Title: HSP90AA1 (Heat shock protein HSP 90-alpha), Equus caballus

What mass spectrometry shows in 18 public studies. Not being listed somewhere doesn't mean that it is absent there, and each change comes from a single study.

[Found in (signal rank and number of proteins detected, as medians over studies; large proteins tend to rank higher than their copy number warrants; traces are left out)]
• uterine fluid; #3 of 360 (1 study)
• yolk sac fluid; #13 of 660 (1 study)
• myofibroblasts; #31 of 3200 (1 study)
• endometrium; #37 of 2000 (1 study)
• conceptus; #30 of 730 (1 study)
• right ventricle; #76 of 4600 (1 study)
• left atrium; #81 of 3100 (3 studies, 65 to 280)
• seminal plasma; #37 of 550 (1 study)
• right atrium; #100 of 3900 (2 studies, 62 to 140)
• left ventricle; #100 of 3600 (2 studies, 77 to 130)
• superficial digital flexor tendon; #190 of 4600 (1 study)
• common digital extensor tendon; #180 of 3800 (1 study)
• dental pulp; #91 of 880 (1 study)
• deep digital flexor tendon; #210 of 3900 (1 study)
• sperm; #90 of 190 (2 studies, 66 to 110)
• gluteal muscle; #120 of 310 (1 study)
• articular cartilage; #410 of 3000 (1 study)
• synovial fluid; #250 of 670 (1 study)

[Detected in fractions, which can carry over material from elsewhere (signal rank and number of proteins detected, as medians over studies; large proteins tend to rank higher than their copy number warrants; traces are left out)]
• endometrial mesenchymal stem cells, culture medium; #26 of 230 (1 study)
• myofibroblasts, culture medium; #50 of 610 (1 study)
• uterine fluid, extracellular vesicles; #74 of 950 (1 study)
• co-culture, culture medium; #60 of 600 (1 study)
• superficial digital flexor tendon, interfascicular matrix; #96 of 370 (1 study)
• blood plasma, depleted of abundant proteins; #180 of 930 (1 study)